**Bos taurus LOC510860 (C4b-binding protein alpha-like)**

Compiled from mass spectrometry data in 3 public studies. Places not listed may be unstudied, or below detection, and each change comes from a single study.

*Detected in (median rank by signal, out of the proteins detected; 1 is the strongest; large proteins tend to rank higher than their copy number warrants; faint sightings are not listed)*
• blood plasma  #100 of 260 (1 study)
• milk  #270 of 400 (1 study)

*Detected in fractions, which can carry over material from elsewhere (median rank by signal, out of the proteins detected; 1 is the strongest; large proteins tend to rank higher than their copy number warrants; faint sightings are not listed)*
• blood serum, filter-retained particles  #180 of 1100 (1 study)